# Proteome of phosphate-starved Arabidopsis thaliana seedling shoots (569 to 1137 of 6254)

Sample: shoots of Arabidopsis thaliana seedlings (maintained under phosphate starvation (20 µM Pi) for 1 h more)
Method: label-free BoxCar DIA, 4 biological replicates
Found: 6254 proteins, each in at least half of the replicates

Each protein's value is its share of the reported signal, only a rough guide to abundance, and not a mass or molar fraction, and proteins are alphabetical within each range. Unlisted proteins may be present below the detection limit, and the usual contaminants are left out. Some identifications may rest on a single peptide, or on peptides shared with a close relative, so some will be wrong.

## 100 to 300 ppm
symbol	name
AAE7	Acetate/butyrate--CoA ligase AAE7, peroxisomal
AAO3	Abscisic-aldehyde oxidase
ABA2	Xanthoxin dehydrogenase
ABCB25	ABC transporter B family member 25, mitochondrial
ABCC3	ABC transporter C family member 3
ABCC4	ABC transporter C family member 4
ABCF1	ABC transporter F family member 1
ABCI6	ABC transporter I family member 6, chloroplastic
ACA8	Calcium-transporting ATPase 8, plasma membrane-type
ACC1	Acetyl-CoA carboxylase 1
ACCT2	Acetyl-CoA acetyltransferase 2
ACLA-1	ATP-citrate synthase alpha chain protein 1
ACO3	Aconitate hydratase 3, mitochondrial
ACP4	Acyl carrier protein 4, chloroplastic
ACR11	ACT domain-containing protein ACR11
ACT7	Actin-7
ADK1	Adenosine kinase 1
ADK2	Adenosine kinase 2
AHA2	ATPase 2, plasma membrane-type
AHASS1	Acetolactate synthase small subunit 1, chloroplastic
AIR3	Subtilisin-like protease SBT5.3
AKHSDH1	Bifunctional aspartokinase/homoserine dehydrogenase 1, chloroplastic
AKR4C8	Aldo-keto reductase family 4 member C8
ALA3	Phospholipid-transporting ATPase 3
ALATS	Alanine--tRNA ligase
ALDH12A1	Delta-1-pyrroline-5-carboxylate dehydrogenase 12A1, mitochondrial
ALDH2C4	Aldehyde dehydrogenase family 2 member C4
ALDH3F1	Aldehyde dehydrogenase family 3 member F1
ALDH5F1	Succinate-semialdehyde dehydrogenase, mitochondrial
ALPHA-ADR	AP-2 complex subunit alpha-1
ALS	Acetolactate synthase, chloroplastic
ANN2	Annexin D2
AOR	NADPH-dependent alkenal/one oxidoreductase, chloroplastic
AP17	AP-2 complex subunit sigma
APA1	Aspartic proteinase A1
APC3/APC2	Calcium-dependent mitochondrial ATP-magnesium/phosphate carrier protein 3
APL3	Glucose-1-phosphate adenylyltransferase large subunit 3, chloroplastic
APR3	5'-adenylylsulfate reductase 3, chloroplastic
APT1	Adenine phosphoribosyltransferase 1, chloroplastic
APX3	L-ascorbate peroxidase 3
ARA1	L-arabinokinase
ARF1	ADP-ribosylation factor 1
ASA1	Anthranilate synthase alpha subunit 1, chloroplastic
ASK3/ASK2/ASK8/…	Shaggy-related protein kinase gamma
ASP4	Aspartate aminotransferase, cytoplasmic isozyme 2
At1g02335	Germin-like protein subfamily 2 member 2
At1g04170	protein-synthesizing GTPase
At1g04340	(thale cress) hypothetical protein
At1g06200	Peptidase S24/S26A/S26B/S26C family protein
At1g06550	3-hydroxyisobutyryl-CoA hydrolase-like protein 5
At1g06690	Uncharacterized oxidoreductase At1g06690, chloroplastic
At1g06760	Histone H1.1
At1g07660	Histone H4
At1g08110	Lactoylglutathione lyase
At1g08880/At1g54690	Probable histone H2AXa
At1g09620	Leucine--tRNA ligase, cytoplasmic
At1g10590	At1g10590/F20B24_1
At1g12200	Flavin-containing monooxygenase FMO GS-OX-like 2
At1g14620	Large ribosomal subunit protein mL46
At1g14810	Semialdehyde dehydrogenase family protein
AT1G15140.1	
At1g20880	RNA-binding (RRM/RBD/RNP motifs) family protein
At1g21670	(thale cress) hypothetical protein
AT1G25570.1	
At1g27020	2-oxoadipate dioxygenase/decarboxylase
At1g29120	DUF676 domain-containing protein
At1g31730	AP-4 complex subunit epsilon
At1g32060	Phosphoribulokinase, chloroplastic
At1g36280	Adenylosuccinate lyase
AT1G49670.1	
At1g49740	(thale cress) hypothetical protein
At1g49750	At1g49750
At1g52600	Signal peptidase complex catalytic subunit SEC11
At1g55450	S-adenosyl-L-methionine-dependent methyltransferases superfamily protein
At1g58270	Expressed protein
At1g59960	NADP-dependent oxidoreductase domain-containing protein
At1g60420	Probable nucleoredoxin 1
AT1G60850.1	
At1g62640	Beta-ketoacyl-[acyl-carrier-protein] synthase III, chloroplastic
At1g64710	Alcohol dehydrogenase-like 4
At1g72550	Phenylalanine--tRNA ligase beta subunit, cytoplasmic
At1g74260	Probable phosphoribosylformylglycinamidine synthase, chloroplastic/mitochondrial
At1g75280	Isoflavone reductase homolog P3
At1g78820	EP1-like glycoprotein 1
At1g79010	NADH dehydrogenase [ubiquinone] iron-sulfur protein 8-A, mitochondrial
At2g20360	NADH dehydrogenase [ubiquinone] 1 alpha subcomplex subunit 9, mitochondrial
At2g20690	Riboflavin synthase
At2g21620	(thale cress) hypothetical protein
At2g22230	3-hydroxyacyl-[acyl-carrier-protein] dehydratase
At2g29300/At2g29320	Tropinone reductase homolog At2g29300
At2g30620	Histone H1.2
At2g32030	Acyl-CoA N-acyltransferases (NAT) superfamily protein
At2g33410	RRM domain-containing protein
At2g34250	AT2G34250 protein
At2g34460	Uncharacterized protein At2g34460, chloroplastic
At2g36145	Expressed protein
At2g37230	Large ribosomal subunit protein mL102 (rPPR5)
AT2G37620.1	
AT2G37970.1	
At2g42690	Phospholipase A1-IIdelta
At2g45990	Ribosomal RNA small subunit methyltransferase G
At2g47380/At3g62400	Probable cytochrome c oxidase subunit 5C-1
AT2S2/AT2S3	2S seed storage protein 2
At3g01475	Uncharacterized protein
At3g02760	Histidine--tRNA ligase, cytoplasmic
At3g02770	Putative 4-hydroxy-4-methyl-2-oxoglutarate aldolase 1
At3g02880	Probable inactive receptor kinase At3g02880
At3g04830	ER membrane protein complex subunit 2
At3g07010	Probable pectate lyase 8
At3g07670	Rubisco methyltransferase family protein
AT3G07720.1	
At3g08740	Elongation factor P (EF-P) family protein
At3g09580	(thale cress) hypothetical protein
At3g12800	Peroxisomal 2,4-dienoyl-CoA reductase [(3E)-enoyl-CoA-producing]
At3g13800	At3g13800
At3g13860	Chaperonin CPN60-like 2, mitochondrial
At3g15090	AT3g15090/K15M2_24
At3g15980	Coatomer subunit beta'-3
At3g17020	AT3g17020/K14A17_14
At3g18280	(thale cress) hypothetical protein
At3g19990	Uncharacterized protein At3g19990
At3g20820	Leucine-rich repeat-containing N-terminal plant-type domain-containing protein
At3g22980	Elongation factor-like 1
At3g26450	Major latex protein, putative
At3g44330	Nicalin
AT3G44850.1	
At3g52300	ATP synthase subunit d, mitochondrial
At3g53180	Nodulin / glutamate-ammonia ligase-like protein
At3g53560	Uncharacterized protein
AT3G53990.1	
AT3G55200.1	
At3g55430	glucan endo-1,3-beta-D-glucosidase
At3g62120	Proline--tRNA ligase, cytoplasmic
At4g02340	soluble epoxide hydrolase
At4g10300	(S)-ureidoglycine aminohydrolase cupin domain-containing protein
At4g10320	Isoleucine--tRNA ligase, cytoplasmic
AT4G16450.1	
AT4G17720.1	
At4g18440	Adenylosuccinate lyase
At4g21105	Cytochrome-c oxidase/ electron carrier
At4g21580	Enoyl reductase (ER) domain-containing protein
At4g22670	FAM10 family protein At4g22670
At4g22690	Putative cytochrome P450 protein
At4g24780	Probable pectate lyase 18
At4g27450	(thale cress) hypothetical protein
At4g27720.1	Molybdate-anion transporter
At4g29710	Alkaline-phosphatase-like family protein
At4g30220	Probable small nuclear ribonucleoprotein F
At4g31480	Coatomer subunit beta-1
AT4G38350.1	
At5g02050	At5g02050
At5g02240	Uncharacterized protein At5g02240
At5g05010	Coatomer subunit delta
At5g05960	AT5G05960 protein
At5g06060	Tropinone reductase homolog At5g06060
At5g06290	2-Cys peroxiredoxin BAS1-like, chloroplastic
At5g08530	NADH dehydrogenase [ubiquinone] flavoprotein 1, mitochondrial
At5g09550	Guanosine nucleotide diphosphate dissociation inhibitor At5g09550
At5g10600	Cytochrome P450 like protein
At5g10730	NAD(P)-binding domain-containing protein
At5g11560	ER membrane protein complex subunit 1
At5g12940	Leucine-rich repeat-containing N-terminal plant-type domain-containing protein
At5g14590	Isocitrate dehydrogenase [NADP], chloroplastic/mitochondrial
At5g16010	3-oxo-5-alpha-steroid 4-dehydrogenase family protein
At5g16590	Probable inactive receptor kinase At5g16590
AT5G17170.1	
At5g19110	Eukaryotic aspartyl protease family protein
At5g19440	NAD-dependent epimerase/dehydratase domain-containing protein
AT5G19820.1	
At5g20950	Beta-D-glucan exohydrolase-like protein
At5g21105	L-ascorbate oxidase
At5g23250	Succinate--CoA ligase [ADP-forming] subunit alpha-2, mitochondrial
At5g23840	MD-2-related lipid-recognition domain-containing protein
At5g25070	Neurofilament light protein
At5g26320	MATH domain-containing protein
At5g27470	Serine--tRNA ligase, cytoplasmic
At5g36230	ARM repeat superfamily protein
AT5G36700.1	
At5g39410	Probable mitochondrial saccharopine dehydrogenase-like oxidoreductase At5g39410
At5g42570	Endoplasmic reticulum transmembrane protein
At5g44380	Berberine bridge enzyme-like 24
At5g44720	(thale cress) hypothetical protein
At5g44730	(thale cress) hypothetical protein
At5g51010	Rubredoxin-like superfamily protein
At5g51630	ADP-ribosyl cyclase/cyclic ADP-ribose hydrolase
At5g52320	CYP96A4
At5g58330	Malate dehydrogenase [NADP], chloroplastic
At5g58640	(thale cress) hypothetical protein
At5g61510	Probable quinone oxidoreductase
At5g66420	AT5g66420/K1F13_7
At5g67290	Uncharacterized protein At5g67290
atpE	ATP synthase epsilon chain, chloroplastic
atpF	ATP synthase subunit b, chloroplastic
atpI	ATP synthase subunit a, chloroplastic
ATTI6	Defensin-like protein 197
B''BETA/B''GAMMA	Serine/threonine protein phosphatase 2A regulatory subunit B''beta
BAG7	BAG family molecular chaperone regulator 7
BASS2	Sodium/pyruvate cotransporter BASS2, chloroplastic
BCA4	Beta carbonic anhydrase 4
BDX	Protein BIIDXI
BGAL6	Beta-galactosidase 6
BGLU25	Probable inactive beta-glucosidase 25
BIG5	Brefeldin A-inhibited guanine nucleotide-exchange protein 5
BOU	Mitochondrial carnitine/acylcarnitine carrier-like protein
BTF3	Basic transcription factor 3
CALS12	Callose synthase 12
CAM7/CAM6	Calmodulin-7
CCME	Cytochrome c-type biogenesis protein CcmE homolog, mitochondrial
CCT3	T-complex protein 1 subunit gamma
CER26	Protein ECERIFERUM 26
CGS1	Cystathionine gamma-synthase 1, chloroplastic
CHI1	Chalcone--flavanone isomerase 1
ChiC	Class V chitinase
CHL	Chloroplastic lipocalin
CHLI1	Magnesium-chelatase subunit ChlI-1, chloroplastic
CHLM	Magnesium protoporphyrin IX methyltransferase, chloroplastic
CHR24	Protein CHROMATIN REMODELING 24
CLPB3	Chaperone protein ClpB3, chloroplastic
CLPC1	Chaperone protein ClpC1, chloroplastic
CLPP4	ATP-dependent Clp protease proteolytic subunit 4, chloroplastic
CLPR2	ATP-dependent Clp protease proteolytic subunit-related protein 2, chloroplastic
CLPR3	ATP-dependent Clp protease proteolytic subunit-related protein 3, chloroplastic
CP29B	RNA-binding protein CP29B, chloroplastic
CP31B	RNA-binding protein CP31B, chloroplastic
CPFTSY	Cell division protein FtsY homolog, chloroplastic
CPK6	Calcium-dependent protein kinase 6
CPN10	10 kDa chaperonin, mitochondrial
CPN60B2	Chaperonin 60 subunit beta 2, chloroplastic
CRB	12S seed storage protein CRB
CRT3	Calreticulin-3
CSE	Caffeoylshikimate esterase
CUL1	Cullin-1
CURT1B	Protein CURVATURE THYLAKOID 1B, chloroplastic
CWINV1	Beta-fructofuranosidase, insoluble isoenzyme CWINV1
CYFBP	Fructose-1,6-bisphosphatase, cytosolic
CYP37	Peptidyl-prolyl cis-trans isomerase CYP37, chloroplastic
CYP73A5	Trans-cinnamate 4-monooxygenase
CYP83B1	Cytochrome P450 83B1
CYP86A2	Cytochrome P450 86A2
CYT1	Mannose-1-phosphate guanylyltransferase 1
DAPB1	4-hydroxy-tetrahydrodipicolinate reductase 1, chloroplastic
DAPF	Diaminopimelate epimerase, chloroplastic
DBP	Remorin
DHDPS1	4-hydroxy-tetrahydrodipicolinate synthase 1, chloroplastic
DHS1	Phospho-2-dehydro-3-deoxyheptonate aldolase 1, chloroplastic
DHS2	Phospho-2-dehydro-3-deoxyheptonate aldolase 2, chloroplastic
DIT2-1	Dicarboxylate transporter 2.1, chloroplastic
DJ1A	Protein DJ-1 homolog A
DPE1	4-alpha-glucanotransferase DPE1, chloroplastic/amyloplastic
DRP1C	Phragmoplastin DRP1C
DRP3A	Dynamin-related protein 3A
DXR	1-deoxy-D-xylulose 5-phosphate reductoisomerase, chloroplastic
EBP1	ERBB-3 BINDING PROTEIN 1
ECR1	NEDD8-activating enzyme E1 catalytic subunit
EMB1144	Chorismate synthase, chloroplastic
EMB1467	NADH dehydrogenase [ubiquinone] iron-sulfur protein 1, mitochondrial
EMB2360	Glutathione reductase, chloroplastic
EMB3003	Dihydrolipoyllysine-residue acetyltransferase component 5 of pyruvate dehydrogenase complex, chloroplastic
ENO1	Enolase 1, chloroplastic
ENODL14	Early nodulin-like protein 14
EXPA10	Expansin-A10
FAAH	Fatty acid amide hydrolase
FAH	Fumarylacetoacetase
FAP1	Fatty-acid-binding protein 1
FER4	Ferritin-4, chloroplastic
FHY	Bifunctional riboflavin kinase/FMN phosphatase
FKBP16-4	Peptidyl-prolyl cis-trans isomerase FKBP16-4, chloroplastic
FKBP62	Peptidyl-prolyl cis-trans isomerase FKBP62
FMOGS-OX5	Flavin-containing monooxygenase FMO GS-OX5
FTRA2	Ferredoxin-thioredoxin reductase subunit A2, chloroplastic
G6PD3	Glucose-6-phosphate 1-dehydrogenase 3, chloroplastic
GAD4	Glutamate decarboxylase 4
GAL1	Galactokinase
GAPC1	Glyceraldehyde-3-phosphate dehydrogenase GAPC1, cytosolic
GAPCP2	Glyceraldehyde-3-phosphate dehydrogenase GAPCP2, chloroplastic
GASA1	Gibberellin-regulated protein 1
GASA7	Gibberellin-regulated protein 7
GDI2	Guanosine nucleotide diphosphate dissociation inhibitor 2
GDPD5	Glycerophosphodiester phosphodiesterase GDPD5
GDPD6	Glycerophosphodiester phosphodiesterase GDPD6
GDPDL3	Glycerophosphodiester phosphodiesterase GDPDL3
GGAT1	Glutamate--glyoxylate aminotransferase 1
GI	Protein GIGANTEA
GLDP2	Glycine dehydrogenase (decarboxylating) 2, mitochondrial
GLU2	Ferredoxin-dependent glutamate synthase 2, chloroplastic
GLYK	D-glycerate 3-kinase, chloroplastic
GPX1	Phospholipid hydroperoxide glutathione peroxidase 1, chloroplastic
GRF1	14-3-3-like protein GF14 chi
GSH1	Glutamate--cysteine ligase, chloroplastic
GSTF8	Glutathione S-transferase F8, chloroplastic
GSTU25	Glutathione S-transferase U25
GSTU5	Glutathione S-transferase U5
HCF244	Protein HIGH CHLOROPHYLL FLUORESCENCE PHENOTYPE 244, chloroplastic
HEMB1	Delta-aminolevulinic acid dehydratase 1, chloroplastic
HEME2	Uroporphyrinogen decarboxylase 2, chloroplastic
HISN1A	ATP phosphoribosyltransferase 1, chloroplastic
HISN4	Imidazole glycerol phosphate synthase hisHF, chloroplastic
HO1	Heme oxygenase 1, chloroplastic
HOL1	Thiocyanate methyltransferase 1
HOZ	Non-canonical heme oxygenase HOZ, chloroplastic
HP30-1	Chloroplastic import inner membrane translocase subunit HP30-1
HP30-2	Chloroplastic import inner membrane translocase subunit HP30-2
HSP70-17	Heat shock 70 kDa protein 17
HSP70-9	Heat shock 70 kDa protein 9, mitochondrial
HTH	Protein HOTHEAD
HTR4	Histone H3.3
ICDH	Peroxisomal isocitrate dehydrogenase [NADP]
IGMT1	Indole glucosinolate O-methyltransferase 1
ILL4	IAA-amino acid hydrolase ILR1-like 4
ISPG	4-hydroxy-3-methylbut-2-en-1-yl diphosphate synthase (ferredoxin), chloroplastic
ISS1	Aromatic aminotransferase ISS1
JAL11	Jacalin-related lectin 11
KAS2	3-oxoacyl-[acyl-carrier-protein] synthase II, chloroplastic
KAT1	3-ketoacyl-CoA thiolase 1, peroxisomal
LACS6	Long chain acyl-CoA synthetase 6, peroxisomal
LACS9	Long chain acyl-CoA synthetase 9, chloroplastic
LAP1	Leucine aminopeptidase 1
LAP2	Leucine aminopeptidase 2, chloroplastic
LEA14	Probable desiccation-related protein LEA14
LEC	Lectin-like protein LEC
LFNR1	Ferredoxin--NADP reductase, leaf isozyme 1, chloroplastic
LHCA2	Photosystem I chlorophyll a/b-binding protein 2, chloroplastic
LHCA3	Photosystem I chlorophyll a/b-binding protein 3-1, chloroplastic
LHCB3	Chlorophyll a-b binding protein 3, chloroplastic
LHCB4.3	Chlorophyll a-b binding protein CP29.3, chloroplastic
LKR/SDH	Alpha-aminoadipic semialdehyde synthase
LOX1	Linoleate 9S-lipoxygenase 1
LPD2	Dihydrolipoyl dehydrogenase 2, mitochondrial
LSM7	Sm-like protein LSM7
LTA2	Dihydrolipoyllysine-residue acetyltransferase component 4 of pyruvate dehydrogenase complex, chloroplastic
LTP2	Non-specific lipid-transfer protein 2
LYSA1	Diaminopimelate decarboxylase 1, chloroplastic
MAG2	RINT1-like protein MAG2
MDN1	Midasin
MES2	Methylesterase 2
METK3	S-adenosylmethionine synthase 3
MFP1	MAR-binding filament-like protein 1
MGD1	Monogalactosyldiacylglycerol synthase 1, chloroplastic
MHK	Serine/threonine-protein kinase MHK
MIRO1	Mitochondrial Rho GTPase 1
MLP28	MLP-like protein 28
MMT1	Methionine S-methyltransferase
MO2	Monooxygenase 2
MORF5/MORF6	Multiple organellar RNA editing factor 5, chloroplastic/mitochondrial
MOS4	Pre-mRNA-splicing factor SPF27 homolog
MPK11	Mitogen-activated protein kinase 11
MRF1	MA3 DOMAIN-CONTAINING TRANSLATION REGULATORY FACTOR 1
MSRB2	Peptide methionine sulfoxide reductase B2, chloroplastic
MTHFR1	Methylenetetrahydrofolate reductase (NADH) 1
NADP-ME4	NADP-dependent malic enzyme 4, chloroplastic
NCL	Sodium/calcium exchanger NCL
NDC1	Alternative NAD(P)H-ubiquinone oxidoreductase C1, chloroplastic/mitochondrial
NHL1	NDR1/HIN1-like protein 1
NHL3	NDR1/HIN1-like protein 3
NIT2	Nitrilase 2
NIT3	Nitrilase 3
NMT1	Glycylpeptide N-tetradecanoyltransferase 1
NRS/ER	Bifunctional dTDP-4-dehydrorhamnose 3,5-epimerase/dTDP-4-dehydrorhamnose reductase
NSP5	Thiohydroximate-O-sulfate sulfur/sulfate-lyase (nitrile-forming) NSP5
NTRC	NADPH-dependent thioredoxin reductase 3
NUCL1	Nucleolin 1
NUDT14	Nudix hydrolase 14, chloroplastic
NUDT3	Nudix hydrolase 3
NUDT7	Nudix hydrolase 7
OASB	Cysteine synthase, chloroplastic/chromoplastic
OEP80	Outer envelope protein 80, chloroplastic
OOP	Organellar oligopeptidase A, chloroplastic/mitochondrial
OPR3	12-oxophytodienoate reductase 3
OST1A	Dolichyl-diphosphooligosaccharide--protein glycosyltransferase subunit 1A
OVA4	Tryptophan--tRNA ligase, chloroplastic/mitochondrial
OVA5	Lysine--tRNA ligase, chloroplastic/mitochondrial
P5CSB	Delta-1-pyrroline-5-carboxylate synthase B
PAC1	Proteasome subunit alpha type-4-A
PAE11	Pectin acetylesterase 11
PAF2	Proteasome subunit alpha type-1-B
PAG1	Proteasome subunit alpha type-3
PAP12	Fe(3+)-Zn(2+) purple acid phosphatase 12
PAP14	Probable inactive purple acid phosphatase 14
PAP2	Probable plastid-lipid-associated protein 2, chloroplastic
PAP26	Bifunctional purple acid phosphatase 26
PAP6	Plastid-lipid-associated protein 6, chloroplastic
PAP85	Vicilin-like seed storage protein At3g22640
PAT1	Anthranilate phosphoribosyltransferase, chloroplastic
PBA1	Proteasome subunit beta type-6
PBC1	Proteasome subunit beta type-3-A
PBD1	Proteasome subunit beta type-2-A
PBD2	Proteasome subunit beta type-2-B
PCAP1	Plasma membrane-associated cation-binding protein 1
PCMP-H43	Pentatricopeptide repeat-containing protein At3g12770
PCNA	Proliferating cellular nuclear antigen 1
PCS1	Glutathione gamma-glutamylcysteinyltransferase 1
PDC1	Pyruvate decarboxylase 1
PDC2	Pyruvate decarboxylase 2
PDF1B	Peptide deformylase 1B, chloroplastic/mitochondrial
PDH-E1 ALPHA	Pyruvate dehydrogenase E1 component subunit alpha-3, chloroplastic
PDIL1-6	Protein disulfide isomerase-like 1-6
PDIL2-3	Protein disulfide-isomerase 2-3
PDS	15-cis-phytoene desaturase, chloroplastic/chromoplastic
PER3	Peroxidase 3
PER31	Peroxidase 31
PER44	Peroxidase 44
PER57	Peroxidase 57
PER59	Peroxidase 59
PES1	Phytyl ester synthase 1, chloroplastic
PES2	Phytyl ester synthase 2, chloroplastic
PGDH2	D-3-phosphoglycerate dehydrogenase 2, chloroplastic
PGL3	6-phosphogluconolactonase 3, chloroplastic
PHS1	Alpha-glucan phosphorylase 1
PHS2	Alpha-glucan phosphorylase 2, cytosolic
PIP	Proline iminopeptidase
PIP2-4	Probable aquaporin PIP2-4
PKP1	Plastidial pyruvate kinase 1, chloroplastic
PLC2	Phosphoinositide phospholipase C 2
PLDALPHA1	Phospholipase D alpha 1
PLDDELTA	Phospholipase D delta
PLP1	Patatin-like protein 1
PLPZETA2	Phospholipase D zeta 2
PMDH1	Malate dehydrogenase 1, peroxisomal
PME17	Probable pectinesterase/pectinesterase inhibitor 17
PME44	Probable pectinesterase/pectinesterase inhibitor 44
PMM	Phosphomannomutase
PNSL3	Photosynthetic NDH subunit of lumenal location 3, chloroplastic
PNSL5	Photosynthetic NDH subunit of lumenal location 5, chloroplastic
POP2	Gamma-aminobutyrate transaminase POP2, mitochondrial
PORC	Protochlorophyllide reductase C, chloroplastic
PP2AA1	Serine/threonine-protein phosphatase 2A 65 kDa regulatory subunit A alpha isoform
PP2AA2	Serine/threonine-protein phosphatase 2A 65 kDa regulatory subunit A beta isoform
PP2AA3	Serine/threonine-protein phosphatase 2A 65 kDa regulatory subunit A gamma isoform
PPA6	Soluble inorganic pyrophosphatase 6, chloroplastic
PPDK	Pyruvate, phosphate dikinase 1, chloroplastic
PPT1	Phosphoenolpyruvate/phosphate translocator 1, chloroplastic
PREP1	Presequence protease 1, chloroplastic/mitochondrial
PRXIIB	Peroxiredoxin-2B
PSAE1	Photosystem I reaction center subunit IV A, chloroplastic
PSAT2	Phosphoserine aminotransferase 2, chloroplastic
psbH	Photosystem II reaction center protein H
PURA	Adenylosuccinate synthetase, chloroplastic
PURA1	Transcription factor Pur-alpha 1
PYL1	Abscisic acid receptor PYL1
QPT	Nicotinate-nucleotide pyrophosphorylase [carboxylating], chloroplastic
RABA4B	Ras-related protein RABA4b
RABD1	Ras-related protein RABD1
RABD2C	Ras-related protein RABD2c
RABE1C	Ras-related protein RABE1c
RABF2B	Ras-related protein RABF2b
RABG3F	Ras-related protein RABG3f
RAD52-2	DNA repair RAD52-like protein 2, chloroplastic
RAF1.1	Rubisco accumulation factor 1.1, chloroplastic
RAF1.2	Rubisco accumulation factor 1.2, chloroplastic
RBG5	Glycine-rich RNA-binding protein 5, mitochondrial
RD21A	Cysteine proteinase RD21A
RD21B	Probable cysteine protease RD21B
RECA	DNA repair protein recA homolog 1, chloroplastic
RER3	Protein RETICULATA-RELATED 3, chloroplastic
RGP4	Probable UDP-arabinopyranose mutase 4
RGP5	Probable UDP-arabinopyranose mutase 5
RH11	DEAD-box ATP-dependent RNA helicase 11
RIBA2	Monofunctional riboflavin biosynthesis protein RIBA 2, chloroplastic
RNS1	Ribonuclease 1
RPL10A	Large ribosomal subunit protein uL16z
RPL11	Large ribosomal subunit protein uL11c
RPL11A/RPL11B	Large ribosomal subunit protein uL5z
RPL12A/RPL12B	Large ribosomal subunit protein uL11z
RPL13AA	Large ribosomal subunit protein uL13z
RPL14B	Large ribosomal subunit protein eL14y
RPL17A	Large ribosomal subunit protein uL22z
RPL18	Large ribosomal subunit protein uL18c
RPL23A	Large ribosomal subunit protein uL14x/uL14z/uL14y
RPL23AA/RPL23AB	Large ribosomal subunit protein uL23z
RPL27AB/RPL27AC	Large ribosomal subunit protein uL15y
RPL27C	Large ribosomal subunit protein eL27x
RPL37A/RPL37B/RPL37C	Large ribosomal subunit protein eL37z
RPL37AC	Large ribosomal subunit protein eL43y
RPL38A	Large ribosomal subunit protein eL38z/eL38y
RPL4A	Large ribosomal subunit protein uL4z
RPL5A	Large ribosomal subunit protein uL18z
RPL6	Large ribosomal subunit protein uL6c
RPL7B	Large ribosomal subunit protein uL30y
RPL9D	Large ribosomal subunit protein uL6x
RPN1A	26S proteasome non-ATPase regulatory subunit 2 homolog A
RPN2	Dolichyl-diphosphooligosaccharide--protein glycosyltransferase subunit 2
RPN5A	26S proteasome non-ATPase regulatory subunit 12 homolog A
RPN7	26S proteasome non-ATPase regulatory subunit 6 homolog
RPP0B	Large ribosomal subunit protein uL10y
RPS10B	Small ribosomal subunit protein eS10y
RPS11C	Small ribosomal subunit protein uS17x
RPS12A	Small ribosomal subunit protein eS12z
RPS17A	Small ribosomal subunit protein eS17z
RPS24B	Small ribosomal subunit protein eS24y
RPS26C	Small ribosomal subunit protein eS26x
rps4	Small ribosomal subunit protein uS4c
RPS6A	Small ribosomal subunit protein eS6z
rps7-A	Small ribosomal subunit protein uS7cz/uS7cy
RPS7C	Small ribosomal subunit protein eS7x
RPT2B/RPT2A	26S proteasome regulatory subunit 4 homolog B
RPT4B	26S proteasome regulatory subunit S10B homolog B
RPT6A	26S proteasome regulatory subunit 8 homolog A
RTNLB3	Reticulon-like protein B3
S-ACP-DES1	Stearoyl-[acyl-carrier-protein] 9-desaturase 1, chloroplastic
SAHH2	Adenosylhomocysteinase 2
SBP2	Selenium-binding protein 2
SBT1.8	Subtilisin-like protease SBT1.8
SCPL35	Serine carboxypeptidase-like 35
SDH7A	Succinate dehydrogenase subunit 7A, mitochondrial
SHM1	Serine hydroxymethyltransferase 1, mitochondrial
SKU5	Monocopper oxidase-like protein SKU5
SOX	Sulfite oxidase
SPPA	Serine protease SPPA, chloroplastic
SS1	Starch synthase 1, chloroplastic/amyloplastic
SSL10	Protein STRICTOSIDINE SYNTHASE-LIKE 10
SSU1	3-isopropylmalate dehydratase small subunit 1
STP13	Sugar transport protein 13
STR17	Rhodanese-like domain-containing protein 17
SUR1	S-alkyl-thiohydroximate lyase SUR1
SUS1	Sucrose synthase 1
SWEET16	Bidirectional sugar transporter SWEET16
SYNC1	Asparagine--tRNA ligase, cytoplasmic 1
SYNC3	Asparagine--tRNA ligase, cytoplasmic 3
SYP71	Syntaxin-71
TGG4	Myrosinase 4
TGG5	Myrosinase 5
THIC	Phosphomethylpyrimidine synthase, chloroplastic
TIC110	Protein TIC110, chloroplastic
TIC20-V	Protein TIC 20-v, chloroplastic
TIC55	Protein TIC 55, chloroplastic
TIC56	Protein TIC 56, chloroplastic
TIF3E1	Eukaryotic translation initiation factor 3 subunit E
TIF4A-2	Eukaryotic initiation factor 4A-2
TIP1-1	Aquaporin TIP1-1
TIR	Toll/interleukin-1 receptor-like protein
TMN2	Transmembrane 9 superfamily member 2
TOM40-1	Mitochondrial import receptor subunit TOM40-1
TPT	Triose phosphate/phosphate translocator TPT, chloroplastic
TS1	Threonine synthase 1, chloroplastic
TSA1	TSK-associating protein 1
U1A	U1 small nuclear ribonucleoprotein A
UBA1	Ubiquitin-activating enzyme E1 1
UBP1B	Oligouridylate-binding protein 1B
UBP6	Ubiquitin carboxyl-terminal hydrolase 6
UGD2	UDP-glucose 6-dehydrogenase 2
UGT74B1	UDP-glycosyltransferase 74B1
UGT75D1	UDP-glycosyltransferase 75D1
UGT78D1	Flavonol-3-O-rhamnosyltransferase
UGT78D2	Flavonol 3-O-glucosyltransferase
VAMP722	Vesicle-associated membrane protein 722
VDAC2	Mitochondrial outer membrane protein porin 2
VDAC3	Mitochondrial outer membrane protein porin 3
VDE1	Violaxanthin de-epoxidase, chloroplastic
VHA-a2	V-type proton ATPase subunit a2
VHA-a3	V-type proton ATPase subunit a3
VHA-c''2/VHA-c''1	V-type proton ATPase subunit c''2
VHA-D	V-type proton ATPase subunit D
VHA-d1	V-type proton ATPase subunit d1
VHA-E1	V-type proton ATPase subunit E1
VIP2	Protein PAF1 homolog
VLN2	Villin-2
VLN3	Villin-3
VLN4	Villin-4
VPS15	Serine/threonine-protein kinase VPS15
VTE3	2-methyl-6-phytyl-1,4-hydroquinone methyltransferase, chloroplastic
WNK4	Probable serine/threonine-protein kinase WNK4
XTH16/XTH15	Probable xyloglucan endotransglucosylase/hydrolase protein 16
XTH20	Xyloglucan endotransglucosylase/hydrolase protein 20
XTH22	Xyloglucan endotransglucosylase/hydrolase protein 22
XTH24	Xyloglucan endotransglucosylase/hydrolase protein 24
XXT5	Probable xyloglucan 6-xylosyltransferase 5
YchF1	Obg-like ATPase 1
YKT61	VAMP-like protein YKT61
YMF19	ATP synthase protein YMF19